## Endoglucanase (LOC100804055), Glycine max

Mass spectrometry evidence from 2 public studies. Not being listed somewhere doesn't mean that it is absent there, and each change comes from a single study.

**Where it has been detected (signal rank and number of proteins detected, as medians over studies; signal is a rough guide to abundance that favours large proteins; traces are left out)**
- seed — rank 2300 of 3500 (1 study)

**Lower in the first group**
- flooding (2 days) vs non-flooded, in wild type [roots including hypocotyl of 4-day-old soybean seedlings, cultivar Enrei]: 2.8× (n=3)
- flooding (2 days) vs non-flooded, in mutant line [roots including hypocotyl of 4-day-old soybean seedlings, flooding-tolerant mutant line]: 2.9× (n=3)